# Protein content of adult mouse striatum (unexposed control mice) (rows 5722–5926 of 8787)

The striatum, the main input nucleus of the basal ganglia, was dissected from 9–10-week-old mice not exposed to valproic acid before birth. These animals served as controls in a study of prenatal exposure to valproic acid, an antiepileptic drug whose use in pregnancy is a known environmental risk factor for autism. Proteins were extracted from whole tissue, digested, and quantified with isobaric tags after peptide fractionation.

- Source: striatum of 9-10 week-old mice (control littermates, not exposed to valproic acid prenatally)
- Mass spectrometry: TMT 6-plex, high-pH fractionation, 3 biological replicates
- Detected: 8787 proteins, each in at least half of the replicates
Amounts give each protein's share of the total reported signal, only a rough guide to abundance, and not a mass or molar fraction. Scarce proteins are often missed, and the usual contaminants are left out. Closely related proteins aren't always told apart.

| Gene | Description | Share (ppm) |
| --- | --- | --- |
| Zdhhc20 | Palmitoyltransferase ZDHHC20 | 24 |
| Fam3c | Protein FAM3C | 24 |
| Hypk | Huntingtin-interacting protein K | 24 |
| Pdzd4 | PDZ domain-containing protein 4 | 24 |
| Rps6kb1 | Ribosomal protein S6 kinase beta-1 | 24 |
| Q8K207 | Uncharacterized protein C1orf21 homolog | 24 |
| Rcsd1 | CapZ-interacting protein | 24 |
| Sap30bp | SAP30-binding protein | 24 |
| R3hcc1 | R3H and coiled-coil domain-containing protein 1 | 24 |
| Nrip3 | Nuclear receptor-interacting protein 3 | 24 |
| Ccnyl1 | Cyclin-Y-like protein 1 | 24 |
| Stom | Stomatin | 24 |
| Sirt3 | NAD-dependent protein deacetylase sirtuin-3 | 24 |
| Zcchc8 | Zinc finger CCHC domain-containing protein 8 | 24 |
| Pts | 6-pyruvoyl tetrahydrobiopterin synthase | 24 |
| Megf8 | Multiple epidermal growth factor-like domains protein 8 | 24 |
| Ddx20 | Probable ATP-dependent RNA helicase DDX20 | 24 |
| Arl1 | ADP-ribosylation factor-like protein 1 | 24 |
| Gtf2a2 | Transcription initiation factor IIA subunit 2 | 24 |
| Casp3 | Caspase-3 | 24 |
| Epb41l5 | Band 4.1-like protein 5 | 24 |
| Bod1 | Biorientation of chromosomes in cell division protein 1 | 24 |
| Nup62 | Nuclear pore glycoprotein p62 | 24 |
| Lpcat3 | Lysophospholipid acyltransferase 5 | 24 |
| Tspoap1 | Peripheral-type benzodiazepine receptor-associated protein 1 | 24 |
| Cep104 | Centrosomal protein of 104 kDa | 24 |
| Phyhd1 | Phytanoyl-CoA dioxygenase domain-containing protein 1 | 24 |
| Foxg1 | Forkhead box protein G1 | 24 |
| Optn | Optineurin | 24 |
| Gpatch11 | G patch domain-containing protein 11 | 24 |
| Mef2d | Myocyte-specific enhancer factor 2D | 24 |
| Hs1bp3 | HCLS1-binding protein 3 | 24 |
| Vps26c | Vacuolar protein sorting-associated protein 26C | 24 |
| Map3k9 | Mitogen-activated protein kinase kinase kinase 9 | 24 |
| Lrp11 | Low-density lipoprotein receptor-related protein 11 | 24 |
| Pianp | PILR alpha-associated neural protein | 24 |
| Nbr1 | Next to BRCA1 gene 1 protein | 24 |
| Bax | Apoptosis regulator BAX | 24 |
| Ctcf | Transcriptional repressor CTCF | 24 |
| Dnmt3a | DNA (cytosine-5)-methyltransferase 3A | 24 |
| Ostf1 | Osteoclast-stimulating factor 1 | 23 |
| Znf330 | Zinc finger protein 330 | 23 |
| Timm21 | Mitochondrial import inner membrane translocase subunit Tim21 | 23 |
| Aaas | Aladin | 23 |
| Sh3d19 | SH3 domain-containing protein 19 | 23 |
| Cc2d2a | Coiled-coil and C2 domain-containing protein 2A | 23 |
| Hax1 | HCLS1-associated protein X-1 | 23 |
| Arid4a | AT-rich interactive domain-containing protein 4A | 23 |
| Lsm6 | U6 snRNA-associated Sm-like protein LSm6 | 23 |
| Znf22 | Zinc finger protein 22 | 23 |
| Apbb2 | Amyloid beta precursor protein binding family B member 2 | 23 |
| Ift56 | Intraflagellar transport protein 56 | 23 |
| Emilin2 | EMILIN-2 | 23 |
| Gabpa | GA-binding protein alpha chain | 23 |
| Evi2a | Protein EVI2A | 23 |
| Mettl14 | N(6)-adenosine-methyltransferase non-catalytic subunit METTL14 | 23 |
| Plat | Tissue-type plasminogen activator | 23 |
| Rac3 | Ras-related C3 botulinum toxin substrate 3 | 23 |
| Sorbs3 | Vinexin | 23 |
| Nkiras2 | NF-kappa-B inhibitor-interacting Ras-like protein 2 | 23 |
| Nol8 | Nucleolar protein 8 | 23 |
| Tmub1 | Transmembrane and ubiquitin-like domain-containing protein 1 | 23 |
| Lzts2 | Leucine zipper putative tumor suppressor 2 | 23 |
| Tceal3 | Transcription elongation factor A protein-like 3 | 23 |
| Spry2 | Protein sprouty homolog 2 | 23 |
| Brat1 | Integrator complex assembly factor BRAT1 | 23 |
| Fam184b | Protein FAM184B | 23 |
| R3hcc1l | Coiled-coil domain-containing protein R3HCC1L | 23 |
| Q8VE95 | UPF0598 protein C8orf82 homolog | 23 |
| Scg5 | Neuroendocrine protein 7B2 | 23 |
| Sumo1 | Small ubiquitin-related modifier 1 | 23 |
| Rnf126 | E3 ubiquitin-protein ligase RNF126 | 23 |
| Stard3 | StAR-related lipid transfer protein 3 | 23 |
| Unc119b | Protein unc-119 homolog B | 23 |
| Atg101 | Autophagy-related protein 101 | 23 |
| Gtf3c2 | General transcription factor 3C polypeptide 2 | 23 |
| Capg | Macrophage-capping protein | 23 |
| Lipt2 | Octanoyl-[acyl-carrier-protein]:protein N-octanoyltransferase LIPT2, mitochondrial | 23 |
| Slc12a4 | Solute carrier family 12 member 4 | 23 |
| Zhx3 | Zinc fingers and homeoboxes protein 3 | 23 |
| Ankrd44 | Serine/threonine-protein phosphatase 6 regulatory ankyrin repeat subunit B | 23 |
| Syt10 | Synaptotagmin-10 | 23 |
| Wipi1 | WD repeat domain phosphoinositide-interacting protein 1 | 23 |
| Fcgrt | IgG receptor FcRn large subunit p51 | 23 |
| Rmdn2 | Regulator of microtubule dynamics protein 2 | 23 |
| Lonp2 | Lon protease homolog 2, peroxisomal | 23 |
| Nudt19 | Acyl-coenzyme A diphosphatase NUDT19 | 23 |
| Syt4 | Synaptotagmin-4 | 23 |
| Ubtd2 | Ubiquitin domain-containing protein 2 | 23 |
| Cyp4x1 | Cytochrome P450 4X1 | 23 |
| Tbkbp1 | TANK-binding kinase 1-binding protein 1 | 23 |
| Fgfr3 | Fibroblast growth factor receptor 3 | 23 |
| Cables2 | CDK5 and ABL1 enzyme substrate 2 | 23 |
| Ggcx | Vitamin K-dependent gamma-carboxylase | 23 |
| Rbmx2 | RNA-binding motif protein, X-linked 2 | 23 |
| Unc5b | Netrin receptor UNC5B | 23 |
| Slc22a17 | Solute carrier family 22 member 17 | 23 |
| Echdc2 | Enoyl-CoA hydratase domain-containing protein 2, mitochondrial | 23 |
| Rgs17 | Regulator of G-protein signaling 17 | 23 |
| Morf4l2 | Mortality factor 4-like protein 2 | 23 |
| Cavin2 | Caveolae-associated protein 2 | 23 |
| Znf830 | Zinc finger protein 830 | 23 |
| Lrig1 | Leucine-rich repeats and immunoglobulin-like domains protein 1 | 23 |
| Trmt2a | tRNA (uracil-5-)-methyltransferase homolog A | 23 |
| Panx1 | Pannexin-1 | 23 |
| Ndufa11 | NADH dehydrogenase [ubiquinone] 1 alpha subcomplex subunit 11 | 23 |
| S100a16 | Protein S100-A16 | 23 |
| Nectin3 | Nectin-3 | 23 |
| Prrc1 | Protein PRRC1 | 23 |
| Ghdc | GH3 domain-containing protein | 23 |
| Trpm2 | Transient receptor potential cation channel subfamily M member 2 | 23 |
| Abca9 | ATP-binding cassette sub-family A member 9 | 23 |
| Aldh1l2 | Mitochondrial 10-formyltetrahydrofolate dehydrogenase | 23 |
| Nde1 | Nuclear distribution protein nudE homolog 1 | 23 |
| Kcnip3 | Calsenilin | 23 |
| Tpbgl | Trophoblast glycoprotein-like | 23 |
| Nt5c1a | Cytosolic 5'-nucleotidase 1A | 23 |
| Atg13 | Autophagy-related protein 13 | 23 |
| Taf9 | Transcription initiation factor TFIID subunit 9 | 23 |
| Elavl2 | ELAV-like protein 2 | 23 |
| Kctd1 | BTB/POZ domain-containing protein KCTD1 | 23 |
| Adcy6 | Adenylate cyclase type 6 | 23 |
| Fgf13 | Fibroblast growth factor 13 | 23 |
| Lpar1 | Lysophosphatidic acid receptor 1 | 23 |
| Slc25a32 | Solute carrier family 25 member 32 | 23 |
| Mrpl55 | Large ribosomal subunit protein mL55 | 23 |
| Tmem62 | Transmembrane protein 62 | 23 |
| Mrpl57 | Large ribosomal subunit protein mL63 | 23 |
| Arsg | Arylsulfatase G | 23 |
| Akap13 | A-kinase anchor protein 13 | 23 |
| Crybb1 | Beta-crystallin B1 | 23 |
| Mrps10 | Small ribosomal subunit protein uS10m | 23 |
| Urb1 | Nucleolar pre-ribosomal-associated protein 1 | 23 |
| Q9CPS8 | Small membrane A-kinase anchor protein | 23 |
| Rxrb | Retinoic acid receptor RXR-beta | 23 |
| Fgfr1 | Fibroblast growth factor receptor 1 | 23 |
| Irs1 | Insulin receptor substrate 1 | 23 |
| Dmac1 | Distal membrane-arm assembly complex protein 1 | 23 |
| Rab27a | Ras-related protein Rab-27A | 23 |
| Clcn2 | Chloride channel protein 2 | 23 |
| Ddx39a | ATP-dependent RNA helicase DDX39A | 23 |
| Cbx4 | E3 SUMO-protein ligase CBX4 | 23 |
| Itga7 | Integrin alpha-7 | 22 |
| Arhgap22 | Rho GTPase-activating protein 22 | 22 |
| Abhd17c | Alpha/beta hydrolase domain-containing protein 17C | 22 |
| Bmpr1a | Bone morphogenetic protein receptor type-1A | 22 |
| Kctd6 | BTB/POZ domain-containing protein KCTD6 | 22 |
| Cwc27 | Spliceosome-associated protein CWC27 homolog | 22 |
| Hexd | Hexosaminidase D | 22 |
| Cds1 | Phosphatidate cytidylyltransferase 1 | 22 |
| Fads1 | Acyl-CoA (8-3)-desaturase | 22 |
| Pbx1 | Pre-B-cell leukemia transcription factor 1 | 22 |
| Kcnh7 | Voltage-gated inwardly rectifying potassium channel KCNH7 | 22 |
| Sdcbp | Syntenin-1 | 22 |
| Tprn | Taperin | 22 |
| Ccs | Copper chaperone for superoxide dismutase | 22 |
| Emc3 | ER membrane protein complex subunit 3 | 22 |
| Chchd4 | Mitochondrial intermembrane space import and assembly protein 40 | 22 |
| Ttc21b | Tetratricopeptide repeat protein 21B | 22 |
| Enpp4 | Bis(5'-adenosyl)-triphosphatase enpp4 | 22 |
| Coch | Cochlin | 22 |
| Lrrc14 | Leucine-rich repeat-containing protein 14 | 22 |
| Ddx27 | Probable ATP-dependent RNA helicase DDX27 | 22 |
| Glt1d1 | Glycosyltransferase 1 domain-containing protein 1 | 22 |
| Meis2 | Homeobox protein Meis2 | 22 |
| Aasdhppt | L-aminoadipate-semialdehyde dehydrogenase-phosphopantetheinyl transferase | 22 |
| Bok | Bcl-2-related ovarian killer protein | 22 |
| Wdcp | WD repeat and coiled-coil-containing protein | 22 |
| Spag1 | Sperm-associated antigen 1 | 22 |
| Eif4e2 | Eukaryotic translation initiation factor 4E type 2 | 22 |
| Bola1 | BolA-like protein 1 | 22 |
| Ccdc85b | Coiled-coil domain-containing protein 85B | 22 |
| Hsd17b7 | 3-keto-steroid reductase/17-beta-hydroxysteroid dehydrogenase 7 | 22 |
| Cyb5d2 | Neuferricin | 22 |
| Trerf1 | Transcriptional-regulating factor 1 | 22 |
| Dnajc30 | DnaJ homolog subfamily C member 30, mitochondrial | 22 |
| Serpinb1b | Leukocyte elastase inhibitor B | 22 |
| Jagn1 | Protein jagunal homolog 1 | 22 |
| Lingo2 | Leucine-rich repeat and immunoglobulin-like domain-containing nogo receptor-interacting protein 2 | 22 |
| Rtn4r | Reticulon-4 receptor | 22 |
| Qsox2 | Sulfhydryl oxidase 2 | 22 |
| Pcdh8 | Protocadherin-8 | 22 |
| Terf2 | Telomeric repeat-binding factor 2 | 22 |
| Polg2 | DNA polymerase subunit gamma-2 | 22 |
| Ranbp10 | Ran-binding protein 10 | 22 |
| Dync2i2 | Cytoplasmic dynein 2 intermediate chain 2 | 22 |
| Fuca2 | Plasma alpha-L-fucosidase | 22 |
| Ndufaf6 | NADH dehydrogenase (ubiquinone) complex I, assembly factor 6 | 22 |
| B4galnt1 | Beta-1,4 N-acetylgalactosaminyltransferase 1 | 22 |
| Entpd5 | Ectonucleoside triphosphate diphosphohydrolase 5 | 22 |
| Akt1s1 | Proline-rich AKT1 substrate 1 | 22 |
| Mid2 | Probable E3 ubiquitin-protein ligase MID2 | 22 |
| Rfx3 | Transcription factor RFX3 | 22 |
| Pdlim7 | PDZ and LIM domain protein 7 | 22 |
| Tab3 | TGF-beta-activated kinase 1 and MAP3K7-binding protein 3 | 22 |
| Trmt1 | tRNA (guanine(26)-N(2))-dimethyltransferase | 22 |
| Necab3 | N-terminal EF-hand calcium-binding protein 3 | 22 |
| Plcxd3 | PI-PLC X domain-containing protein 3 | 22 |
| Q9D7E4 | UPF0449 protein C19orf25 homolog | 22 |
| Chdh | Choline dehydrogenase, mitochondrial | 22 |
| Hs6st2 | Heparan-sulfate 6-O-sulfotransferase 2 | 22 |
| Slc13a5 | Na(+)/citrate cotransporter | 22 |
| Rchy1 | RING finger and CHY zinc finger domain-containing protein 1 | 22 |
| Serpina9 | Serpin A9 | 22 |
| Itga5 | Integrin alpha-5 | 22 |